== A0A3B6KTB3 (GRAM domain-containing protein) in Triticum aestivum ==

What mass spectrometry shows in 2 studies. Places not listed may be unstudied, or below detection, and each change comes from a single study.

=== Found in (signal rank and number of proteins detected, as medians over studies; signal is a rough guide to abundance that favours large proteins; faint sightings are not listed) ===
- root | no. 900 of 6100 (1 study)
- leaf | no. 1600 of 4100 (1 study)

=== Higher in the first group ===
- drought (20% PEG-6000, 8 days) vs control — leaves of hydroponically grown wheat seedlings (cultivar Leningradskaya 6) — 1.5× (n=3)